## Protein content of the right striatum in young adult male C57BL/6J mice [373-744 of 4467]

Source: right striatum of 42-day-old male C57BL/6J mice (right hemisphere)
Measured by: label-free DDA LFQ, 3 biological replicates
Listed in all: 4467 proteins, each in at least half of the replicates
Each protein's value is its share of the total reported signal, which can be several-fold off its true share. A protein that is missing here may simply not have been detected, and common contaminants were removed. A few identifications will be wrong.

373. Nipsnap2, Protein NipSnap homolog 2 [O55126]	0.051%
374. Arpc1a, Actin-related protein 2/3 complex subunit 1A [Q9R0Q6]	0.051%
375. Me3, NADP-dependent malic enzyme, mitochondrial [Q8BMF3]	0.051%
376. Pura, Transcriptional activator protein Pur-alpha [P42669]	0.051%
377. Ank3, 480-kDa ankyrinG [W6PPR4]	0.05%
378. Tln2, Talin-2 [Q71LX4]	0.05%
379. Vamp3, Vesicle-associated membrane protein 3 [P63024]	0.05%
380. Lsamp, Limbic system-associated membrane protein [Q8BLK3]	0.05%
381. S100b, Protein S100-B [P50114]	0.049%
382. Oxr1, Oxidation resistance protein 1 [Q4KMM3]	0.049%
383. Stmn1, Stathmin [P54227]	0.049%
384. Tagln3, Transgelin-3 [Q9R1Q8]	0.049%
385. L1cam, Neural cell adhesion molecule L1 [P11627]	0.048%
386. Gpm6b, Neuronal membrane glycoprotein M6-b [P35803]	0.048%
387. Actr1b, Beta-centractin [Q8R5C5]	0.048%
388. Hdhd2, Haloacid dehalogenase-like hydrolase domain-containing protein 2 [Q3UGR5]	0.048%
389. Strn, Striatin [O55106]	0.048%
390. Rac1, Ras-related C3 botulinum toxin substrate 1 [P63001]	0.048%
391. Slc25a11, Mitochondrial 2-oxoglutarate/malate carrier protein [Q9CR62]	0.047%
392. Actn4, Alpha-actinin-4 [P57780]	0.047%
393. Me2, NAD-dependent malic enzyme, mitochondrial [Q99KE1]	0.047%
394. Aak1, AP2-associated protein kinase 1 [Q3UHJ0]	0.047%
395. Ctnnb1, Catenin beta-1 [Q02248]	0.047%
396. Wasf1, Actin-binding protein WASF1 [Q8R5H6]	0.046%
397. Dnm3, Dynamin-3 [Q8BZ98]	0.046%
398. Ube2n, Ubiquitin-conjugating enzyme E2 N [P61089]	0.046%
399. Atp1b2, Sodium/potassium-transporting ATPase subunit beta-2 [P14231]	0.046%
400. Nrcam, Neuronal cell adhesion molecule [Q810U4]	0.046%
401. Pgm1, Phosphoglucomutase-1 [Q9D0F9]	0.046%
402. Cdc42, Cell division control protein 42 homolog [P60766]	0.045%
403. Prrt2, Proline-rich transmembrane protein 2 [E9PUL5]	0.045%
404. Rab14, Ras-related protein Rab-14 [Q91V41]	0.045%
405. Aldh2, Aldehyde dehydrogenase, mitochondrial [P47738]	0.045%
406. Pfn2, Profilin-2 [Q9JJV2]	0.044%
407. Prkaca, cAMP-dependent protein kinase catalytic subunit alpha [P05132]	0.044%
408. Capza2, F-actin-capping protein subunit alpha-2 [P47754]	0.044%
409. Eef1g, Elongation factor 1-gamma [Q9D8N0]	0.044%
410. Esd, S-formylglutathione hydrolase [Q9R0P3]	0.043%
411. Ntm, Neurotrimin [Q99PJ0]	0.043%
412. Cacna2d1, Voltage-dependent calcium channel subunit alpha-2/delta-1 [O08532]	0.043%
413. Crip2, Cysteine-rich protein 2 [Q9DCT8]	0.043%
414. Bcan, Brevican core protein [Q61361]	0.043%
415. Pfn1, Profilin-1 [P62962]	0.043%
416. Rap1a, Ras-related protein Rap-1A [P62835]	0.042%
417. Ndufv2, NADH dehydrogenase [ubiquinone] flavoprotein 2, mitochondrial [Q9D6J6]	0.042%
418. Macf1, Microtubule-actin cross-linking factor 1 [F7ACR9]	0.042%
419. Cndp2, Cytosolic non-specific dipeptidase [Q9D1A2]	0.042%
420. Opcml, Opioid binding protein/cell adhesion molecule-like [G5E8G3]	0.042%
421. Myh9, Myosin-9 [Q8VDD5]	0.042%
422. Ahcyl1, S-adenosylhomocysteine hydrolase-like protein 1 [Q80SW1]	0.042%
423. Slc4a4, Anion exchange protein [E9Q8N8]	0.041%
424. Rab1, RAB1A, member RAS oncogene family [Q5SW88]	0.041%
425. Letm1, Mitochondrial proton/calcium exchanger protein [Q9Z2I0]	0.041%
426. Rap1gap, Rap1 GTPase-activating protein 1 [A2ALS5]	0.041%
427. Cacna2d3, Voltage-dependent calcium channel subunit alpha-2/delta-3 [Q9Z1L5]	0.041%
428. Nbea, Neurobeachin [Q9EPN1]	0.041%
429. Hpcal4, Hippocalcin-like protein 4 [Q8BGZ1]	0.041%
430. Ctbp1, C-terminal-binding protein 1 [O88712]	0.041%
431. Uqcrb, Cytochrome b-c1 complex subunit 7 [Q9D855]	0.041%
432. Uqcrh, Cytochrome b-c1 complex subunit 6, mitochondrial [P99028]	0.041%
433. Ptpn5, Tyrosine-protein phosphatase non-receptor type 5 [P54830]	0.041%
434. Aldh1l1, Cytosolic 10-formyltetrahydrofolate dehydrogenase [Q8R0Y6]	0.041%
435. Dstn, Destrin [Q9R0P5]	0.041%
436. Cct6a, T-complex protein 1 subunit zeta [P80317]	0.041%
437. P4hb, Protein disulfide-isomerase [P09103]	0.04%
438. Csrp1, Cysteine and glycine-rich protein 1 [P97315]	0.04%
439. Prdx3, Thioredoxin-dependent peroxide reductase, mitochondrial [P20108]	0.04%
440. Ppa1, Inorganic pyrophosphatase [Q9D819]	0.04%
441. Atp5pf, ATP synthase peripheral stalk subunit F6, mitochondrial [P97450]	0.04%
442. Hadha, Trifunctional enzyme subunit alpha, mitochondrial [Q8BMS1]	0.04%
443. Penk, Proenkephalin-A [P22005]	0.04%
444. Npm1, Nucleophosmin [Q61937]	0.04%
445. Rhoa/Rhoc, Transforming protein RhoA [Q9QUI0]	0.039%
446. Fabp5, Fatty acid-binding protein 5 [Q05816]	0.039%
447. Pak1, Serine/threonine-protein kinase PAK 1 [O88643]	0.039%
448. Napg, Gamma-soluble NSF attachment protein [Q9CWZ7]	0.039%
449. Atp6v1d, V-type proton ATPase subunit D [P57746]	0.039%
450. Sptb, Spectrin beta chain, erythrocytic [P15508]	0.039%
451. Dctn2, Dynactin subunit 2 [Q99KJ8]	0.039%
452. Dnaja2, DnaJ homolog subfamily A member 2 [Q9QYJ0]	0.039%
453. Ganab, Neutral alpha-glucosidase AB [Q8BHN3]	0.039%
454. Cisd1, CDGSH iron-sulfur domain-containing protein 1 [Q91WS0]	0.038%
455. Lonp1, Lon protease homolog, mitochondrial [Q8CGK3]	0.038%
456. Ehd3, EH domain-containing protein 3 [Q9QXY6]	0.038%
457. Phgdh, D-3-phosphoglycerate dehydrogenase [Q61753]	0.038%
458. Cttn, Src substrate cortactin [Q60598]	0.038%
459. Cd81, CD81 antigen [P35762]	0.038%
460. Aldh1b1, Aldehyde dehydrogenase X, mitochondrial [Q9CZS1]	0.038%
461. Ncan, Neurocan core protein [P55066]	0.038%
462. Pea15, Astrocytic phosphoprotein PEA-15 [Q62048]	0.038%
463. Qdpr, Dihydropteridine reductase [Q8BVI4]	0.038%
464. Lrpprc, Leucine-rich PPR motif-containing protein, mitochondrial [Q6PB66]	0.038%
465. Hnrnph1, Heterogeneous nuclear ribonucleoprotein H [O35737]	0.037%
466. Sh3glb2, Endophilin-B2 [Q8R3V5]	0.037%
467. Ndufa8, NADH dehydrogenase [ubiquinone] 1 alpha subcomplex subunit 8 [Q9DCJ5]	0.037%
468. Itsn1, Intersectin-1 [E9Q0N0]	0.037%
469. Ngef, Ephexin-1 [Q8CHT1]	0.037%
470. Wdr7, WD repeat-containing protein 7 [Q920I9]	0.037%
471. Nme1, Nucleoside diphosphate kinase A [P15532]	0.037%
472. Akr1a1, Aldo-keto reductase family 1 member A1 [Q9JII6]	0.037%
473. Septin6, Septin-6 [Q9R1T4]	0.037%
474. Elfn2, Protein phosphatase 1 regulatory subunit 29 [Q68FM6]	0.037%
475. Bdh1, D-beta-hydroxybutyrate dehydrogenase, mitochondrial [Q80XN0]	0.037%
476. Coro1c, Coronin-1C [Q9WUM4]	0.037%
477. Dmtn, Dematin [Q9WV69]	0.037%
478. Pfkl, ATP-dependent 6-phosphofructokinase, liver type [P12382]	0.036%
479. Igsf8, Immunoglobulin superfamily member 8 [Q8R366]	0.036%
480. Sdhb, Succinate dehydrogenase [ubiquinone] iron-sulfur subunit, mitochondrial [Q9CQA3]	0.036%
481. Srr, Serine racemase [Q9QZX7]	0.036%
482. Marcks, Myristoylated alanine-rich C-kinase substrate [P26645]	0.036%
483. Hnrnpa1, Heterogeneous nuclear ribonucleoprotein A1 [P49312]	0.036%
484. Pitpna, Phosphatidylinositol transfer protein alpha isoform [P53810]	0.036%
485. Ncald, Neurocalcin-delta [Q91X97]	0.036%
486. Capzb, F-actin-capping protein subunit beta [P47757]	0.036%
487. Ndufb10, NADH dehydrogenase [ubiquinone] 1 beta subcomplex subunit 10 [Q9DCS9]	0.036%
488. Gnaq, Guanine nucleotide-binding protein G(q) subunit alpha [P21279]	0.036%
489. Csnk2a1, Casein kinase II subunit alpha [Q60737]	0.035%
490. Agk, Acylglycerol kinase, mitochondrial [Q9ESW4]	0.035%
491. Icam5, Intercellular adhesion molecule 5 [Q60625]	0.035%
492. Dnajc5, DnaJ homolog subfamily C member 5 [P60904]	0.035%
493. Phb2, Prohibitin-2 [O35129]	0.035%
494. Ola1, Obg-like ATPase 1 [Q9CZ30]	0.035%
495. Inf2, Inverted formin-2 [Q0GNC1]	0.035%
496. Tcp1, T-complex protein 1 subunit alpha [P11983]	0.035%
497. Cplx1, Complexin-1 [P63040]	0.035%
498. H3c2, Histone H3.2 [P84228]	0.034%
499. Vps35, Vacuolar protein sorting-associated protein 35 [Q9EQH3]	0.034%
500. Myo18a, Unconventional myosin-XVIIIa [Q9JMH9]	0.034%
501. Ctnnd2, Catenin delta-2 [O35927]	0.034%
502. Rab7a, Ras-related protein Rab-7a [P51150]	0.034%
503. Dpp6, A-type potassium channel modulatory protein DPP6 [Q9Z218]	0.034%
504. Dynll2, Dynein light chain 2, cytoplasmic [Q9D0M5]	0.033%
505. Acot7, Cytosolic acyl coenzyme A thioester hydrolase [Q91V12]	0.033%
506. Myl6, Myosin light polypeptide 6 [Q60605]	0.033%
507. Aldh7a1, Alpha-aminoadipic semialdehyde dehydrogenase [Q9DBF1]	0.033%
508. Arhgap1, Rho GTPase-activating protein 1 [Q5FWK3]	0.033%
509. Camk4, Calcium/calmodulin-dependent protein kinase type IV [P08414]	0.033%
510. Dclk1, Serine/threonine-protein kinase DCLK1 [Q9JLM8]	0.033%
511. Slc17a7, Vesicular glutamate transporter 1 [Q3TXX4]	0.033%
512. Ddx5, Probable ATP-dependent RNA helicase DDX5 [Q61656]	0.033%
513. Ran, GTP-binding nuclear protein Ran [P62827]	0.033%
514. Napa, Alpha-soluble NSF attachment protein [Q9DB05]	0.032%
515. Negr1, Neuronal growth regulator 1 [Q80Z24]	0.032%
516. Omg, Oligodendrocyte-myelin glycoprotein [Q63912]	0.032%
517. Cldn11, Claudin-11 [Q60771]	0.032%
518. Cct8, T-complex protein 1 subunit theta [P42932]	0.032%
519. Gm20425, Predicted gene 20425 [E9Q035]	0.032%
520. Ndufb9, NADH dehydrogenase [ubiquinone] 1 beta subcomplex subunit 9 [Q9CQJ8]	0.032%
521. Rpsa, Small ribosomal subunit protein uS2 [P14206]	0.032%
522. Clta, Clathrin light chain A [O08585]	0.032%
523. Cox6c, Cytochrome c oxidase subunit 6C [Q9CPQ1]	0.032%
524. Lap3, Cytosol aminopeptidase [Q9CPY7]	0.032%
525. C1qbp, Complement component 1 Q subcomponent-binding protein, mitochondrial [O35658]	0.032%
526. Git1, ARF GTPase-activating protein GIT1 [Q68FF6]	0.032%
527. Sv2b, Synaptic vesicle glycoprotein 2B [Q8BG39]	0.031%
528. Cox7a2, Cytochrome c oxidase subunit 7A2, mitochondrial [P48771]	0.031%
529. Psma1, Proteasome subunit alpha type-1 [Q9R1P4]	0.031%
530. Cltb, Clathrin light chain B [Q6IRU5]	0.031%
531. Purb, Transcriptional regulator protein Pur-beta [O35295]	0.031%
532. Ncl, Nucleolin [P09405]	0.031%
533. Kif21a, Kinesin-like protein KIF21A [Q9QXL2]	0.031%
534. Phactr1, Phosphatase and actin regulator 1 [Q2M3X8]	0.031%
535. Ndufs6, NADH dehydrogenase [ubiquinone] iron-sulfur protein 6, mitochondrial [P52503]	0.031%
536. Ndrg4, Protein NDRG4 [Q8BTG7]	0.031%
537. Smpd3, Sphingomyelin phosphodiesterase 3 [Q9JJY3]	0.031%
538. Rab3c, Ras-related protein Rab-3C [P62823]	0.031%
539. Hprt1, Hypoxanthine-guanine phosphoribosyltransferase [P00493]	0.03%
540. Aars1, Alanine--tRNA ligase, cytoplasmic [Q8BGQ7]	0.03%
541. Pabpc1, Polyadenylate-binding protein 1 [P29341]	0.03%
542. Acat2, Acetyl-CoA acetyltransferase, cytosolic [Q8CAY6]	0.03%
543. Eif5a, Eukaryotic translation initiation factor 5A-1 [P63242]	0.03%
544. Tmod2, Tropomodulin-2 [Q9JKK7]	0.03%
545. Osbpl1a, Oxysterol-binding protein-related protein 1 [Q91XL9]	0.03%
546. Vamp2, Vesicle-associated membrane protein 2 [P63044]	0.03%
547. Gpr158, Metabotropic glycine receptor [Q8C419]	0.03%
548. Epb4.1l2, Band 4.1-like protein 2 [Q80UE5]	0.03%
549. Psat1, Phosphoserine aminotransferase [Q99K85]	0.03%
550. Sfpq, Splicing factor, proline- and glutamine-rich [Q8VIJ6]	0.03%
551. Lrrc7, Leucine-rich repeat-containing protein 7 [Q80TE7]	0.03%
552. Etfa, Electron transfer flavoprotein subunit alpha, mitochondrial [Q99LC5]	0.03%
553. Efhd2, EF-hand domain-containing protein D2 [Q9D8Y0]	0.03%
554. Dync1li1, Cytoplasmic dynein 1 light intermediate chain 1 [Q8R1Q8]	0.03%
555. Vdac3, Voltage-dependent anion channel 3 [Q5EBQ0]	0.03%
556. Vat1l, Synaptic vesicle membrane protein VAT-1 homolog-like [Q80TB8]	0.029%
557. Ctsd, Cathepsin D [P18242]	0.029%
558. Txn, Thioredoxin [P10639]	0.029%
559. Rock2, Rho-associated protein kinase 2 [P70336]	0.029%
560. Cpne5, Copine-5 [Q8JZW4]	0.029%
561. Sgip1, SH3-containing GRB2-like protein 3-interacting protein 1 [Q8VD37]	0.029%
562. Gdap1, Ganglioside-induced differentiation-associated protein 1 [O88741]	0.029%
563. Lasp1, LIM and SH3 domain protein 1 [Q61792]	0.029%
564. Ndufs4, NADH dehydrogenase [ubiquinone] iron-sulfur protein 4, mitochondrial [Q9CXZ1]	0.029%
565. Cbr1, Carbonyl reductase [NADPH] 1 [P48758]	0.029%
566. Hras, GTPase HRas [Q61411]	0.029%
567. Ppp2r5d, Serine/threonine-protein phosphatase 2A 56 kDa regulatory subunit [Q91V89]	0.029%
568. Fth1, Ferritin heavy chain [P09528]	0.029%
569. Taldo1, Transaldolase [Q93092]	0.028%
570. Ppp3cb, Serine/threonine-protein phosphatase 2B catalytic subunit beta isoform [P48453]	0.028%
571. Palm, Paralemmin-1 [Q9Z0P4]	0.028%
572. H2ax, Histone H2AX [P27661]	0.028%
573. Pcbp2, Poly(rC)-binding protein 2 [Q61990]	0.028%
574. Tpt1, Translationally-controlled tumor protein [P63028]	0.028%
575. Atp5if1, ATPase inhibitor, mitochondrial [O35143]	0.028%
576. Vim, Vimentin [P20152]	0.028%
577. Ap3b2, AP-3 complex subunit beta-2 [Q9JME5]	0.028%
578. Gpd1, Glycerol-3-phosphate dehydrogenase [NAD(+)], cytoplasmic [P13707]	0.028%
579. Atl1, Atlastin-1 [Q8BH66]	0.028%
580. Ndrg3, Protein NDRG3 [Q9QYF9]	0.028%
581. Idh1, Isocitrate dehydrogenase [NADP] cytoplasmic [O88844]	0.028%
582. Gad2, Glutamate decarboxylase 2 [P48320]	0.027%
583. Necap1, Adaptin ear-binding coat-associated protein 1 [Q9CR95]	0.027%
584. Cct4, T-complex protein 1 subunit delta [P80315]	0.027%
585. Glo1, Lactoylglutathione lyase [Q9CPU0]	0.027%
586. Dnaja1, DnaJ homolog subfamily A member 1 [P63037]	0.027%
587. Clasp2, CLIP-associating protein 2 [Q8BRT1]	0.027%
588. Rab2a, Ras-related protein Rab-2A [P53994]	0.027%
589. Lta4h, Leukotriene A-4 hydrolase [P24527]	0.027%
590. Gria2, Glutamate receptor 2 [P23819]	0.027%
591. Tceal5, Transcription elongation factor A protein-like 5 [Q8CCT4]	0.027%
592. Usp9x, Ubiquitin carboxyl-terminal hydrolase 9X [P70398]	0.027%
593. Cct7, T-complex protein 1 subunit eta [P80313]	0.027%
594. Map4, Microtubule-associated protein 4 [P27546]	0.027%
595. Rab10, Ras-related protein Rab-10 [P61027]	0.027%
596. Psip1, PC4 and SFRS1-interacting protein [Q99JF8]	0.027%
597. Coro7, Coronin-7 [Q9D2V7]	0.027%
598. Lrp1, Prolow-density lipoprotein receptor-related protein 1 [Q91ZX7]	0.027%
599. Ppp1r9b, Neurabin-2 [Q6R891]	0.027%
600. Ly6h, Lymphocyte antigen 6H [Q9WUC3]	0.027%
601. Ogt, UDP-N-acetylglucosamine--peptide N-acetylglucosaminyltransferase 110 kDa subunit [Q8CGY8]	0.027%
602. Gnai1, Guanine nucleotide-binding protein G(i) subunit alpha-1 [B2RSH2]	0.027%
603. Mtco1, Cytochrome c oxidase subunit 1 [P00397]	0.026%
604. Ube2l3, Ubiquitin-conjugating enzyme E2 L3 [P68037]	0.026%
605. Skp1, S-phase kinase-associated protein 1 [Q9WTX5]	0.026%
606. Scamp1, Secretory carrier-associated membrane protein 1 [Q8K021]	0.026%
607. Hyou1, Hypoxia up-regulated protein 1 [Q9JKR6]	0.026%
608. Eef1b, Elongation factor 1-beta [O70251]	0.026%
609. Pdxp, Chronophin [P60487]	0.026%
610. Ptprd, Receptor-type tyrosine-protein phosphatase delta [Q64487]	0.026%
611. Set, Protein SET [Q9EQU5]	0.026%
612. Ctsb, Cathepsin B [P10605]	0.026%
613. Asrgl1, Isoaspartyl peptidase/L-asparaginase [Q8C0M9]	0.026%
614. Sars1, Serine--tRNA ligase, cytoplasmic [P26638]	0.026%
615. Bcas1, Breast carcinoma-amplified sequence 1 homolog [Q80YN3]	0.026%
616. Micos13, MICOS complex subunit MIC13 [Q8R404]	0.026%
617. Arfgap1, ADP-ribosylation factor GTPase-activating protein 1 [Q9EPJ9]	0.026%
618. Ndufa12, NADH dehydrogenase [ubiquinone] 1 alpha subcomplex subunit 12 [Q7TMF3]	0.026%
619. Arpc3, Actin-related protein 2/3 complex subunit 3 [Q9JM76]	0.026%
620. Kif5c, Kinesin heavy chain isoform 5C [P28738]	0.025%
621. Gfap, Glial fibrillary acidic protein [P03995]	0.025%
622. Mapre3, Microtubule-associated protein RP/EB family member 3 [Q6PER3]	0.025%
623. Dlg3, Discs, large homolog 3 (Drosophila), isoform CRA_c [Q80TH1]	0.025%
624. Gstm5, Glutathione S-transferase Mu 5 [P48774]	0.025%
625. Rgs7, Regulator of G-protein signaling 7 [O54829]	0.025%
626. Mgst3, Glutathione S-transferase 3, mitochondrial [Q9CPU4]	0.025%
627. Cnrip1, CB1 cannabinoid receptor-interacting protein 1 [Q5M8N0]	0.025%
628. Akr1b1, Aldo-keto reductase family 1 member B1 [P45376]	0.025%
629. Syne1, Nesprin-1 [Q6ZWR6]	0.025%
630. Hnrnpd, Heterogeneous nuclear ribonucleoprotein D0 [Q60668]	0.025%
631. 2310035C23Rik, RIKEN cDNA 2310035C23 gene [A0A087WSS1]	0.025%
632. Rab11b/Rab11a, Ras-related protein Rab-11B [P46638]	0.025%
633. Psmb2, Proteasome subunit beta type-2 [Q9R1P3]	0.025%
634. Ptprz1, Receptor-type tyrosine-protein phosphatase zeta [B9EKR1]	0.025%
635. Aldh6a1, Methylmalonate-semialdehyde/malonate-semialdehyde dehydrogenase [acylating], mitochondrial [Q9EQ20]	0.025%
636. Atp5mf, ATP synthase F(0) complex subunit f, mitochondrial [P56135]	0.025%
637. Ppfia3, Liprin-alpha-3 [P60469]	0.025%
638. Rab6b, Ras-related protein Rab-6B [P61294]	0.025%
639. Ipo5, Importin-5 [Q8BKC5]	0.024%
640. Cyb5r3, NADH-cytochrome b5 reductase 3 [Q9DCN2]	0.024%
641. Cadm1, Cell adhesion molecule 1 [Q8R5M8]	0.024%
642. Gng2, Guanine nucleotide-binding protein G(I)/G(S)/G(O) subunit gamma-2 [P63213]	0.024%
643. Gmps, GMP synthase [glutamine-hydrolyzing] [Q3THK7]	0.024%
644. Actr3b, Actin-related protein 3B [Q641P0]	0.024%
645. Hnrnpm, Heterogeneous nuclear ribonucleoprotein M [Q9D0E1]	0.024%
646. Arpc5l, Actin-related protein 2/3 complex subunit 5-like protein [Q9D898]	0.024%
647. Nap1l1, Nucleosome assembly protein 1-like 1 [P28656]	0.024%
648. Psmc4, 26S proteasome regulatory subunit 6B [P54775]	0.024%
649. Acsl6, Long-chain-fatty-acid--CoA ligase 6 [Q91WC3]	0.024%
650. Adh5, Alcohol dehydrogenase class-3 [P28474]	0.024%
651. Ndrg1, Protein NDRG1 [Q62433]	0.024%
652. Ptpa, Serine/threonine-protein phosphatase 2A activator [P58389]	0.024%
653. Adap1, ArfGAP with dual PH domains 1 [E9PY16]	0.024%
654. Dhx9, ATP-dependent RNA helicase A [O70133]	0.024%
655. Eprs1, Bifunctional glutamate/proline--tRNA ligase [Q8CGC7]	0.024%
656. Gsn, Gelsolin [P13020]	0.024%
657. Prkce, Protein kinase C epsilon type [P16054]	0.024%
658. Iars2, Isoleucine--tRNA ligase, mitochondrial [Q8BIJ6]	0.024%
659. Adam22, Disintegrin and metalloproteinase domain-containing protein 22 [Q9R1V6]	0.024%
660. Dlgap3, Disks large-associated protein 3 [Q6PFD5]	0.024%
661. Tpp2, Tripeptidyl-peptidase 2 [Q64514]	0.024%
662. Psmd2, 26S proteasome non-ATPase regulatory subunit 2 [Q8VDM4]	0.024%
663. Psd3, PH and SEC7 domain-containing protein 3 [Q2PFD7]	0.024%
664. Sh3bgrl3, SH3 domain-binding glutamic acid-rich-like protein 3 [Q91VW3]	0.023%
665. Rufy3, Protein RUFY3 [Q9D394]	0.023%
666. Gng3, Guanine nucleotide-binding protein G(I)/G(S)/G(O) subunit gamma-3 [P63216]	0.023%
667. Gsk3b, Glycogen synthase kinase-3 beta [Q9WV60]	0.023%
668. Arf5, ADP-ribosylation factor 5 [P84084]	0.023%
669. Itpa, Inosine triphosphate pyrophosphatase [Q9D892]	0.023%
670. Gprin3, G protein-regulated inducer of neurite outgrowth 3 [Q8BWS5]	0.023%
671. Pgrmc1, Membrane-associated progesterone receptor component 1 [O55022]	0.023%
672. Atp6v0c, V-type proton ATPase 16 kDa proteolipid subunit c [P63082]	0.023%
673. Ppid, Peptidyl-prolyl cis-trans isomerase D [Q9CR16]	0.023%
674. Ndufa13, NADH dehydrogenase [ubiquinone] 1 alpha subcomplex subunit 13 [Q9ERS2]	0.023%
675. Ndufb5, NADH dehydrogenase [ubiquinone] 1 beta subcomplex subunit 5, mitochondrial [Q9CQH3]	0.023%
676. Gmfb, Glia maturation factor beta [Q9CQI3]	0.023%
677. Naxd, ATP-dependent (S)-NAD(P)H-hydrate dehydratase [Q9CZ42]	0.023%
678. Nsfl1c, NSFL1 cofactor p47 [Q9CZ44]	0.023%
679. Ache, Acetylcholinesterase [P21836]	0.023%
680. Iqsec1, IQ motif and SEC7 domain-containing protein 1 [Q8R0S2]	0.023%
681. Anxa5, Annexin A5 [P48036]	0.023%
682. Dnpep, Aspartyl aminopeptidase [Q9Z2W0]	0.023%
683. Cask, Peripheral plasma membrane protein CASK [O70589]	0.023%
684. Rasal1, RasGAP-activating-like protein 1 [Q9Z268]	0.022%
685. Mtch2, Mitochondrial carrier homolog 2 [Q791V5]	0.022%
686. Ndufa5, NADH dehydrogenase [ubiquinone] 1 alpha subcomplex subunit 5 [Q9CPP6]	0.022%
687. Rap2b, Ras-related protein Rap-2b [P61226]	0.022%
688. Atp5mg, ATP synthase F(0) complex subunit g, mitochondrial [Q9CPQ8]	0.022%
689. Chchd6, MICOS complex subunit Mic25 [Q91VN4]	0.022%
690. Cops4, COP9 signalosome complex subunit 4 [O88544]	0.022%
691. Necab2, N-terminal EF-hand calcium-binding protein 2 [Q91ZP9]	0.022%
692. Tom1l2, TOM1-like protein 2 [Q5SRX1]	0.022%
693. Rplp2, Large ribosomal subunit protein P2 [P99027]	0.022%
694. Gars1, Glycine--tRNA ligase [Q9CZD3]	0.022%
695. Ndufb4, NADH dehydrogenase [ubiquinone] 1 beta subcomplex subunit 4 [Q9CQC7]	0.022%
696. Grm3, Metabotropic glutamate receptor 3 [Q9QYS2]	0.022%
697. Pip5k1c, Phosphatidylinositol 4-phosphate 5-kinase type-1 gamma [O70161]	0.022%
698. Cntnap1, Contactin-associated protein 1 [O54991]	0.022%
699. Ptges3, Prostaglandin E synthase 3 [Q9R0Q7]	0.022%
700. Ddx1, ATP-dependent RNA helicase DDX1 [Q91VR5]	0.022%
701. Cbr3, Carbonyl reductase [NADPH] 3 [Q8K354]	0.022%
702. Ap3d1, AP-3 complex subunit delta-1 [O54774]	0.022%
703. Rgs9, Regulator of G-protein signaling 9 [O54828]	0.022%
704. H1-3, Histone H1.3 [P43277]	0.022%
705. Glod4, Glyoxalase domain-containing protein 4 [Q9CPV4]	0.021%
706. Uqcrq, Cytochrome b-c1 complex subunit 8 [Q9CQ69]	0.021%
707. Anks1b, Ankyrin repeat and sterile alpha motif domain-containing protein 1B [S4R2Q2]	0.021%
708. Lmnb1, Lamin-B1 [P14733]	0.021%
709. Sncg, Gamma-synuclein [Q9Z0F7]	0.021%
710. Ckm, Creatine kinase M-type [P07310]	0.021%
711. Prnp, Major prion protein [P04925]	0.021%
712. Ndufs5, NADH dehydrogenase [ubiquinone] iron-sulfur protein 5 [Q99LY9]	0.021%
713. Arhgef2, Rho guanine nucleotide exchange factor 2 [Q60875]	0.021%
714. Pacs1, Phosphofurin acidic cluster sorting protein 1 [Q8K212]	0.021%
715. Blmh, Bleomycin hydrolase [Q8R016]	0.021%
716. Ezr, Ezrin [P26040]	0.021%
717. Eif4h, Eukaryotic translation initiation factor 4H [Q9WUK2]	0.021%
718. Apoe, Apolipoprotein E [P08226]	0.021%
719. Ppa2, Inorganic pyrophosphatase 2, mitochondrial [Q91VM9]	0.021%
720. Psma7, Proteasome subunit alpha type-7 [Q9Z2U0]	0.021%
721. Ndufb7, NADH dehydrogenase [ubiquinone] 1 beta subcomplex subunit 7 [Q9CR61]	0.021%
722. Yars1, Tyrosine--tRNA ligase, cytoplasmic [Q91WQ3]	0.021%
723. Srm, Spermidine synthase [Q64674]	0.021%
724. Actr1a, Alpha-centractin [P61164]	0.021%
725. Ndufb8, NADH dehydrogenase [ubiquinone] 1 beta subcomplex subunit 8, mitochondrial [Q9D6J5]	0.021%
726. Arl8a, ADP-ribosylation factor-like protein 8A [Q8VEH3]	0.021%
727. Ppp1cb, Serine/threonine-protein phosphatase PP1-beta catalytic subunit [P62141]	0.021%
728. Dbnl, Drebrin-like protein [Q62418]	0.02%
729. Eif4a1, Eukaryotic initiation factor 4A-I [P60843]	0.02%
730. Caskin1, Caskin-1 [Q6P9K8]	0.02%
731. Madd, MAP kinase-activating death domain protein [Q80U28]	0.02%
732. Atp5me, ATP synthase F(0) complex subunit e, mitochondrial [Q06185]	0.02%
733. Gnaz, Guanine nucleotide-binding protein G(z) subunit alpha [O70443]	0.02%
734. Cmpk1, UMP-CMP kinase [Q9DBP5]	0.02%
735. Por, NADPH--cytochrome P450 reductase [P37040]	0.02%
736. Ptms, Parathymosin [Q9D0J8]	0.02%
737. Erc2, CAST1/ERC2 splicing variant-1 [Q5J8K8]	0.02%
738. Mpi, Mannose-6-phosphate isomerase [Q924M7]	0.02%
739. Dlg1, Disks large homolog 1 [D3Z3B8]	0.02%
740. Cadm4, Cell adhesion molecule 4 [Q8R464]	0.02%
741. Pcdh1, Protocadherin 1 [F7BJK1]	0.02%
742. Camk2g, Calcium/calmodulin-dependent protein kinase type II subunit gamma [Q923T9]	0.02%
743. Enpp6, Glycerophosphocholine cholinephosphodiesterase ENPP6 [Q8BGN3]	0.02%
744. Grb2, Growth factor receptor-bound protein 2 [Q60631]	0.02%